Caenorhabditis elegans Caenorhabditis KU (cku-70) [Q9U2D2]

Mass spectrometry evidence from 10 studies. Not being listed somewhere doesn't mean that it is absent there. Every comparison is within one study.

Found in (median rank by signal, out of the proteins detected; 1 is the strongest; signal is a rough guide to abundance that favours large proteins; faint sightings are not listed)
• young adult: #2500 of 5200 (2 studies, 1900 to 3100)
• whole animal: #2900 of 6000 (1 study)
• whole organism: #2500 of 4300 (4 studies, 1800 to 3600)

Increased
• insoluble protein aggregates from Caenorhabditis elegans; day 6 vs day 0, wild type: 2.1-fold (n=3)
• whole adult Caenorhabditis elegans worms fed E. coli HT115; adult day 12 vs adult day 2, both control RNAi: 1.9-fold (n=5)

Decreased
• whole adult C. elegans worms; daf-2(e1370) vs wild type, both at day 15 of adulthood: quantified only in WT day 15 (n=4)

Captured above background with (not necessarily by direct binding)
• streptavidin pull-downs from Caenorhabditis elegans worms; UFD-3 TurboID pull-down vs no TurboID control: 8.3-fold (n=3)